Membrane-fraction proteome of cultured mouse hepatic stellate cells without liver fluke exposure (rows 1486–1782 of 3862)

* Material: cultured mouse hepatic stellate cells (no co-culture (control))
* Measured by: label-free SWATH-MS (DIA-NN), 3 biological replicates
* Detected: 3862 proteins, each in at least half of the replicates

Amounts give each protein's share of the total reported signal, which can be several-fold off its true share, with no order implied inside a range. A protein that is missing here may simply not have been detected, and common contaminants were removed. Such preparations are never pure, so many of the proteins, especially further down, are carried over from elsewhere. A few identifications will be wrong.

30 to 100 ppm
symbol	description	annotated in
Abcb7	Iron-sulfur clusters transporter ABCB7, mitochondrial	mitochondrion
Abcc1	Multidrug resistance-associated protein 1	cell membrane and basolateral cell membrane
Abcd3	ATP-binding cassette sub-family D member 3	peroxisome
Abcf2	ATP-binding cassette sub-family F member 2	
Abhd11	sn-1-specific diacylglycerol lipase ABHD11	mitochondrion
Abhd16a	Phosphatidylserine lipase ABHD16A	membrane
Acot7	Cytosolic acyl coenzyme A thioester hydrolase	cytoplasm and cytosol
Actr1a	Alpha-centractin	cytoplasm and cytoskeleton
Adam10	Disintegrin and metalloproteinase domain-containing protein 10	cell membrane and Golgi
Afg3l2	Mitochondrial inner membrane m-AAA protease component AFG3L2	mitochondrion
Agps	Alkyldihydroxyacetonephosphate synthase, peroxisomal	peroxisome
Ahcyl2/Ahcyl1	Putative adenosylhomocysteinase 3	cytoplasm and microsome
Akap1	A-kinase anchor protein 1, mitochondrial	mitochondrion and endoplasmic reticulum
Akap8	A-kinase anchor protein 8	nucleus and nucleolus
Akr1e2	1,5-anhydro-D-fructose reductase	cytoplasm
Aldh3a2	Aldehyde dehydrogenase family 3 member A2	membrane and microsome membrane
Alg5	Dolichyl-phosphate beta-glucosyltransferase	endoplasmic reticulum
Alg8	Dolichyl pyrophosphate Glc1Man9GlcNAc2 alpha-1,3-glucosyltransferase	endoplasmic reticulum
Anxa11	Annexin A11	cytoplasm and melanosome
Anxa4	Annexin A4	zymogen granule membrane
Ap1m1	AP-1 complex subunit mu-1	Golgi and cytoplasmic vesicle
Asns	Asparagine synthetase [glutamine-hydrolyzing]	
Atad3a	ATPase family AAA domain-containing protein 3A	mitochondrion
Atp5if1	ATPase inhibitor, mitochondrial	mitochondrion
Atp6v1d	V-type proton ATPase subunit D	membrane and cytoplasmic vesicle
Bax	Apoptosis regulator BAX	mitochondrion and cytoplasm
Bcas2	Pre-mRNA-splicing factor SPF27	nucleus and nucleolus
Bckdha	2-oxoisovalerate dehydrogenase subunit alpha, mitochondrial	mitochondrion
Bnip1	Vesicle transport protein SEC20	endoplasmic reticulum and mitochondrion
Bysl	Bystin	cytoplasm and nucleus
Cad	Multifunctional protein CAD	cytoplasm and nucleus
Cap1	Adenylyl cyclase-associated protein 1	cell membrane
Cd109	CD109 antigen	cell membrane
Cd2bp2	CD2 antigen cytoplasmic tail-binding protein 2	cytoplasm and nucleus
Cd81	CD81 antigen	cell membrane and basolateral cell membrane
Cd9	CD9 antigen	cell membrane and membrane
Cdh11	Cadherin-11	cell membrane
Cept1	Choline/ethanolaminephosphotransferase 1	endoplasmic reticulum and nucleus
Cers2	Ceramide synthase 2	endoplasmic reticulum
Chtop	Chromatin target of PRMT1 protein	nucleus and nucleolus
Col5a2	Collagen alpha-2(V) chain	secreted and extracellular space
Colec12	Collectin-12	membrane
Coq7	NADPH-dependent 3-demethoxyubiquinone 3-hydroxylase, mitochondrial	mitochondrion
Coq9	Ubiquinone biosynthesis protein COQ9, mitochondrial	mitochondrion
Cpsf1	Cleavage and polyadenylation specificity factor subunit 1	nucleus and nucleoplasm
Cpsf2	Cleavage and polyadenylation specificity factor subunit 2	nucleus
Cpt2	Carnitine O-palmitoyltransferase 2, mitochondrial	mitochondrion
Cr1l	Complement component receptor 1-like protein	membrane
Csnk2a2	Casein kinase II subunit alpha'	nucleus and cytoplasm
Cstb	Cystatin-B	cytoplasm
Ctnnbl1	Beta-catenin-like protein 1	nucleus
Dab2	Disabled homolog 2	cytoplasmic vesicle and clathrin-coated vesicle membrane
Dars2	Aspartate--tRNA ligase, mitochondrial	mitochondrion
Dctn1	Dynactin subunit 1	cytoplasm and cytoskeleton
Ddias	DNA damage-induced apoptosis suppressor protein	cytoplasm and nucleus
Ddx47	Probable ATP-dependent RNA helicase DDX47	nucleus and nucleolus
Ddx52	Probable ATP-dependent RNA helicase DDX52	nucleus and nucleolus
Ddx54	ATP-dependent RNA helicase DDX54	nucleus and nucleolus
Ddx56	Probable ATP-dependent RNA helicase DDX56	nucleus and nucleolus
Derl2	Derlin-2	endoplasmic reticulum
Dhcr24	Delta(24)-sterol reductase	endoplasmic reticulum and Golgi
Dis3	Exosome complex exonuclease RRP44	cytoplasm and nucleus
Dnajc13	DnaJ heat shock protein family (Hsp40) member C13	
Dnm2	Dynamin-2	cytoplasm and cytoskeleton
Dnmt1	DNA (cytosine-5)-methyltransferase 1	nucleus and cytoplasm
Dnpep	Aspartyl aminopeptidase	cytoplasm
Dnttip2	Deoxynucleotidyltransferase terminal-interacting protein 2	nucleus and nucleolus
Dpysl3	Dihydropyrimidinase-related protein 3	cytoplasm and cell projection
Dstn	Destrin	
Dtymk	Thymidylate kinase	
Dynlrb1	Dynein light chain roadblock-type 1	cytoplasm and cytoskeleton
Eif3i	Eukaryotic translation initiation factor 3 subunit I	cytoplasm
Eif3k	Eukaryotic translation initiation factor 3 subunit K	nucleus and cytoplasm
Eif5	Eukaryotic translation initiation factor 5	cytoplasm
Eif5b	Eukaryotic translation initiation factor 5B	cytoplasm
Eloc	Elongin-C	nucleus
Emc3	ER membrane protein complex subunit 3	endoplasmic reticulum
Emc6	ER membrane protein complex subunit 6	endoplasmic reticulum
Eno3	Beta-enolase	cytoplasm
Eogt	EGF domain-specific O-linked N-acetylglucosamine transferase	endoplasmic reticulum
Erbin	Erbin	cell junction and hemidesmosome
Ergic3	Endoplasmic reticulum-Golgi intermediate compartment protein 3	endoplasmic reticulum and Golgi
Erh	Enhancer of rudimentary homolog	nucleus
Esd	S-formylglutathione hydrolase	cytoplasm and cytoplasmic vesicle
Ewsr1	RNA-binding protein EWS	nucleus and cytoplasm
Fads3	Fatty acid desaturase 3	endoplasmic reticulum
Farp1	FERM, ARHGEF and pleckstrin domain-containing protein 1	cell membrane and synapse
Fkbp8	Peptidyl-prolyl cis-trans isomerase FKBP8	mitochondrion
Flot2	Flotillin-2	cell membrane and membrane
Frs2	Fibroblast growth factor receptor substrate 2	membrane
Galnt2	Polypeptide N-acetylgalactosaminyltransferase 2	Golgi and secreted
Gart	Trifunctional purine biosynthetic protein adenosine-3	
Glod4	Glyoxalase domain-containing protein 4	mitochondrion
Golga7	Golgin subfamily A member 7	Golgi
Golt1b	Vesicle transport protein GOT1B	Golgi
Gorasp2	Golgi reassembly-stacking protein 2	Golgi and endoplasmic reticulum
Gpc1	Glypican-1	cell membrane and endosome
Gpi	Glucose-6-phosphate isomerase	cytoplasm and secreted
Gps1	COP9 signalosome complex subunit 1	cytoplasm and nucleus
Grn	Progranulin	secreted and lysosome
Grwd1	Glutamate-rich WD repeat-containing protein 1	nucleus and nucleolus
Gspt1	Eukaryotic peptide chain release factor GTP-binding subunit ERF3A	
Gstp1	Glutathione S-transferase P 1	cytoplasm and mitochondrion
Gusb	Beta-glucuronidase	lysosome and endoplasmic reticulum
Hars1	Histidine--tRNA ligase, cytoplasmic	cytoplasm
Heatr1	HEAT repeat-containing protein 1	
Hexb	Beta-hexosaminidase subunit beta	lysosome and cytoplasmic vesicle
Hgs	Hepatocyte growth factor-regulated tyrosine kinase substrate	cytoplasm and early endosome membrane
Hint1	Adenosine 5'-monophosphoramidase HINT1	cytoplasm and nucleus
Hnrnpll	Heterogeneous nuclear ribonucleoprotein L-like	
Hnrnpul1	Heterogeneous nuclear ribonucleoprotein U-like protein 1	nucleus
Hsdl1	Inactive hydroxysteroid dehydrogenase-like protein 1	mitochondrion
Idi1	Isopentenyl-diphosphate Delta-isomerase 1	peroxisome
Igf2bp1	Insulin-like growth factor 2 mRNA-binding protein 1	nucleus and cytoplasm
Il6st	Interleukin-6 receptor subunit beta	cell membrane
Ilk	Scaffold protein ILK	cell junction and focal adhesion
Imp3	U3 small nucleolar ribonucleoprotein protein IMP3	nucleus and nucleolus
Imp4	U3 small nucleolar ribonucleoprotein protein IMP4	nucleus and nucleolus
Ints11	Integrator complex subunit 11	nucleus and cytoplasm
Ist1	IST1 homolog	cytoplasmic vesicle and cytoplasm
Itga3	Integrin alpha-3	cell membrane and cell projection
Itga6	Integrin alpha-6	cell membrane
Itga7	Integrin alpha-7	membrane
Kank2	KN motif and ankyrin repeat domain-containing protein 2	cytoplasm and mitochondrion
Kct2	Keratinocyte-associated transmembrane protein 2	membrane
Kdsr	3-ketodihydrosphingosine reductase	endoplasmic reticulum
Krr1	KRR1 small subunit processome component homolog	nucleus and nucleolus
Ktn1	Kinectin	endoplasmic reticulum
Lamtor3	Ragulator complex protein LAMTOR3	late endosome membrane
Larp1	La-related protein 1	cytoplasm and cytoplasmic granule
Larp4	La-related protein 4	cytoplasm and stress granule
Lasp1	LIM and SH3 domain protein 1	cytoplasm and cell cortex
Lclat1	Lysocardiolipin acyltransferase 1	endoplasmic reticulum
Ldhb	L-lactate dehydrogenase B chain	cytoplasm and mitochondrion
Lgals9	Galectin-9	cytoplasm and nucleus
Lmna	Prelamin-A/C	nucleus and nucleoplasm
Lmnb1	Lamin-B1	nucleus
Luc7l	Putative RNA-binding protein Luc7-like 1	
Luc7l3	Luc7-like protein 3	nucleus
Lypla1	Acyl-protein thioesterase 1	cytoplasm and cell membrane
Maip1	m-AAA protease-interacting protein 1, mitochondrial	mitochondrion
Man1a1	Mannosyl-oligosaccharide 1,2-alpha-mannosidase IA	Golgi
Mcm6	DNA replication licensing factor MCM6	nucleus and chromosome
Mfsd10	Major facilitator superfamily domain-containing protein 10	nucleus and cell membrane
Mia3	Transport and Golgi organization protein 1 homolog	endoplasmic reticulum
Mif	Macrophage migration inhibitory factor	secreted and cytoplasm
Mlec	Malectin	endoplasmic reticulum
Mob4	MOB-like protein phocein	cytoplasm and perinuclear region
Mpst	3-mercaptopyruvate sulfurtransferase	cytoplasm and mitochondrion
Mrpl16	Large ribosomal subunit protein uL16m	mitochondrion
Mrpl2	Large ribosomal subunit protein uL2m	mitochondrion
Mrpl35	Large ribosomal subunit protein bL35m	mitochondrion
Mrpl43	Large ribosomal subunit protein mL43	mitochondrion
Mrpl50	Large ribosomal subunit protein mL50	mitochondrion
Mrpl54	Large ribosomal subunit protein mL54	mitochondrion
Mrps11	Small ribosomal subunit protein uS11m	mitochondrion
Mrps33	Small ribosomal subunit protein mS33	mitochondrion
Msh2	DNA mismatch repair protein Msh2	nucleus and chromosome
Mtatp8	ATP synthase F(0) complex subunit 8	mitochondrion
Mtnd1	NADH-ubiquinone oxidoreductase chain 1	mitochondrion
Mxra8	Matrix remodeling-associated protein 8	cell membrane and cell junction
Myh10	Myosin-10	cell projection and lamellipodium
Naa15	N-alpha-acetyltransferase 15, NatA auxiliary subunit	cytoplasm and nucleus
Nagpa	N-acetylglucosamine-1-phosphodiester alpha-N-acetylglucosaminidase	Golgi
Naxd	ATP-dependent (S)-NAD(P)H-hydrate dehydratase	mitochondrion
Ndrg1	Protein NDRG1	cytoplasm and cytosol
Ndufa7	NADH dehydrogenase [ubiquinone] 1 alpha subcomplex subunit 7	mitochondrion
Ndufaf5	Arginine-hydroxylase NDUFAF5, mitochondrial	mitochondrion
Ndufb10	NADH dehydrogenase [ubiquinone] 1 beta subcomplex subunit 10	mitochondrion
Ndufb5	NADH dehydrogenase [ubiquinone] 1 beta subcomplex subunit 5, mitochondrial	mitochondrion
Ndufb8	NADH dehydrogenase [ubiquinone] 1 beta subcomplex subunit 8, mitochondrial	mitochondrion
Ndufc2	NADH dehydrogenase [ubiquinone] 1 subunit C2	mitochondrion
Ndufs7	NADH dehydrogenase [ubiquinone] iron-sulfur protein 7, mitochondrial	mitochondrion
Nedd4l	E3 ubiquitin-protein ligase NEDD4-like	cytoplasm and Golgi
Nherf1	Na(+)/H(+) exchange regulatory cofactor NHE-RF1	cytoplasm and apical cell membrane
Nid1	Nidogen-1	secreted and extracellular space
Noc4l	Nucleolar complex protein 4 homolog	nucleus and nucleolus
Nol10	Nucleolar protein 10	nucleus and nucleolus
Nudt19	Acyl-coenzyme A diphosphatase NUDT19	peroxisome
Nup153	Nuclear pore complex protein Nup153	nucleus and nuclear pore complex
Nup214	Nuclear pore complex protein Nup214	nucleus and nuclear pore complex
Nup62	Nuclear pore glycoprotein p62	nucleus and nuclear pore complex
Nxf1	Nuclear RNA export factor 1	nucleus and nucleoplasm
Osbpl8	Oxysterol-binding protein-related protein 8	endoplasmic reticulum and nucleus
Pabpc1l	Polyadenylate-binding protein 1-like	cytoplasm
Pabpc4	Polyadenylate-binding protein	
Pacsin2	Protein kinase C and casein kinase substrate in neurons protein 2	cytoplasm and cytoskeleton
Palld	Palladin	cytoplasm and cytoskeleton
Park7	Parkinson disease protein 7 homolog	cell membrane and cytoplasm
Pcnp	PEST proteolytic signal-containing nuclear protein	nucleus
Pcolce	Procollagen C-endopeptidase enhancer 1	secreted
Pdcl3	Phosducin-like protein 3	cytoplasm and perinuclear region
Pdlim1	PDZ and LIM domain protein 1	cytoplasm and cytoskeleton
Pdlim5	PDZ and LIM domain protein 5	postsynaptic density and presynapse
Pgam5	Serine/threonine-protein phosphatase PGAM5, mitochondrial	mitochondrion
Pgs1	CDP-diacylglycerol--glycerol-3-phosphate 3-phosphatidyltransferase, mitochondrial	mitochondrion
Pi4k2a	Phosphatidylinositol 4-kinase type 2-alpha	Golgi and membrane raft
Pkd2	Polycystin-2	cell projection and cilium membrane
Pklr	Pyruvate kinase	
Pla2g4a	Cytosolic phospholipase A2	cytoplasm and Golgi
Plod2	Procollagen-lysine,2-oxoglutarate 5-dioxygenase 2	rough endoplasmic reticulum membrane
Plrg1	Pleiotropic regulator 1	nucleus
Pofut1	GDP-fucose protein O-fucosyltransferase 1	endoplasmic reticulum
Polr1c	DNA-directed RNA polymerases I and III subunit RPAC1	nucleus and cytoplasm
Polr2e	DNA-directed RNA polymerases I, II, and III subunit RPABC1	nucleus and nucleolus
Pop1	Processing of 1, ribonuclease P/MRP family, (S. cerevisiae)	
Ppfibp1	Liprin-beta-1	cytoplasm and cell cortex
Pqbp1	Polyglutamine-binding protein 1	nucleus and cytoplasmic granule
Preb	Guanine nucleotide-exchange factor SEC12	endoplasmic reticulum and nucleus
Prep	Prolyl endopeptidase	cytoplasm
Prkaa1	5'-AMP-activated protein kinase catalytic subunit alpha-1	cytoplasm and nucleus
Prp4k	Serine/threonine-protein kinase PRP4 homolog	nucleus and chromosome
Prpf38a	Pre-mRNA-splicing factor 38A	nucleus
Psmd1	26S proteasome non-ATPase regulatory subunit 1	
Psmd4	26S proteasome non-ATPase regulatory subunit 4	
Psmd7	26S proteasome non-ATPase regulatory subunit 7	
Pwp2	Periodic tryptophan protein 2 homolog	nucleus and nucleolus
Rab3a	Ras-related protein Rab-3A	cytoplasm and cytosol
Rab8a	Ras-related protein Rab-8A	cell membrane and Golgi
Rad23b	UV excision repair protein RAD23 homolog B	nucleus and cytoplasm
Ralb	Ras-related protein Ral-B	cell membrane and midbody
Rars2	Probable arginine--tRNA ligase, mitochondrial	mitochondrion
Rbm10	RNA-binding protein 10	nucleus
Rbms2	RNA-binding motif, single-stranded-interacting protein 2	nucleus
Rdx	Radixin	cell membrane and cytoplasm
Rfc4	Replication factor C subunit 4	nucleus
Rfc5	Replication factor C subunit 5	nucleus
Rpl36a	Large ribosomal subunit protein eL42	cytoplasm
Rrp1	Ribosomal RNA processing protein 1 homolog A	nucleus and nucleolus
Rrp15	RRP15-like protein	
Rrp1b	Ribosomal RNA processing protein 1 homolog B	nucleus and nucleolus
Safb2	Scaffold attachment factor B2	cytoplasm and nucleus
Sar1a	Small COPII coat GTPase SAR1A	endoplasmic reticulum and Golgi
Sarnp	SAP domain-containing ribonucleoprotein	nucleus
Sars1	Serine--tRNA ligase, cytoplasmic	cytoplasm and nucleus
Septin11	Septin-11	cytoplasm and cytoskeleton
Serinc1	Serine incorporator 1	endoplasmic reticulum
Slc1a4	Neutral amino acid transporter A	membrane and melanosome
Slc25a1	Tricarboxylate transport protein, mitochondrial	mitochondrion
Slc27a4	Long-chain fatty acid transport protein 4	endoplasmic reticulum
Slc29a1	Equilibrative nucleoside transporter 1	basolateral cell membrane and apical cell membrane
Sltm	SAFB-like transcription modulator	nucleus
Smc2	Structural maintenance of chromosomes protein 2	nucleus and cytoplasm
Snrpc	U1 small nuclear ribonucleoprotein C	nucleus
Snx1	Sorting nexin-1	endosome membrane and Golgi
Snx12	Sorting nexin-12	membrane
Soat1	Sterol O-acyltransferase 1	endoplasmic reticulum
Spcs1	Signal peptidase complex subunit 1	endoplasmic reticulum
Src	Proto-oncogene tyrosine-protein kinase Src	cell membrane and mitochondrion
Srp68	Signal recognition particle subunit SRP68	cytoplasm and nucleus
Srp9	Signal recognition particle 9 kDa protein	cytoplasm
Srpra	Signal recognition particle receptor subunit alpha	endoplasmic reticulum
Ssr3	Translocon-associated protein subunit gamma	endoplasmic reticulum
Steap1	STEAP1 protein	endosome membrane and cell membrane
Stom	Stomatin	cell membrane and cytoplasm
Strap	Serine-threonine kinase receptor-associated protein	cytoplasm and nucleus
Strn3	Striatin-3	cytoplasm and membrane
Stx8	Syntaxin-8	membrane
Sub1	Activated RNA polymerase II transcriptional coactivator p15	nucleus
Surf6	Surfeit locus protein 6	nucleus and nucleoplasm
Tamm41	Phosphatidate cytidylyltransferase, mitochondrial	mitochondrion
Tbl3	Transducin beta-like protein 3	nucleus and nucleolus
Tcea1	Transcription elongation factor A protein 1	nucleus
Tcerg1	Transcription elongation regulator 1	nucleus
Tfip11	Tuftelin-interacting protein 11	cytoplasm and nucleus
Tgoln1	Trans-Golgi network integral membrane protein 1	cell membrane and Golgi
Thoc2	THO complex subunit 2	nucleus and cytoplasm
Tmed1	Transmembrane emp24 domain-containing protein 1	cell membrane and endoplasmic reticulum
Tmem126a	Transmembrane protein 126A	mitochondrion
Tmem181a	Transmembrane protein 181A	
Tmem19	Transmembrane protein 19	membrane
Tmem41b	Transmembrane protein 41B	endoplasmic reticulum and endomembrane system
Tmem97	Sigma intracellular receptor 2	rough endoplasmic reticulum membrane and nucleus
Tmtc3	Protein O-mannosyl-transferase TMTC3	membrane and endoplasmic reticulum
Tmx4	Thioredoxin-related transmembrane protein 4	nucleus and endoplasmic reticulum
Tnks1bp1	182 kDa tankyrase-1-binding protein	nucleus and cytoplasm
Tor3a	Torsin-3A	cytoplasm and endoplasmic reticulum
transcript=maker-scaffold10x_1695_pilon-snap-gene-0.0-mRNA-1		
Trappc3	Trafficking protein particle complex subunit 3	Golgi and endoplasmic reticulum
Trappc4	Trafficking protein particle complex subunit 4	postsynaptic cell membrane and Golgi
Trappc5	Trafficking protein particle complex subunit 5	Golgi and endoplasmic reticulum
Txndc9	Thioredoxin domain-containing protein 9	cytoplasm and nucleus
Uchl5	Ubiquitin carboxyl-terminal hydrolase isozyme L5	cytoplasm and nucleus
Uso1	General vesicular transport factor p115	cytoplasm and cytosol
Usp7	Ubiquitin carboxyl-terminal hydrolase 7	nucleus and cytoplasm
Utp18	U3 small nucleolar RNA-associated protein 18 homolog	nucleus and nucleolus
Vps4b	Vacuolar protein sorting-associated protein 4B	late endosome membrane
Vti1b	Vesicle transport through interaction with t-SNAREs homolog 1B	early endosome membrane and late endosome membrane
Wbp2	WW domain-binding protein 2	cytoplasm and nucleus
Wdr3	WD repeat-containing protein 3	nucleus and nucleolus
Wdr36	WD repeat domain 36	
Wrnip1	ATPase WRNIP1	nucleus and cytoplasm
Yars2	Tyrosine--tRNA ligase, mitochondrial	mitochondrion
Yif1b	Protein YIF1B	endoplasmic reticulum and Golgi
Ywhab	14-3-3 protein beta/alpha	cytoplasm and melanosome
Ywhaq	14-3-3 protein theta	cytoplasm
Znf326	DBIRD complex subunit ZNF326	nucleus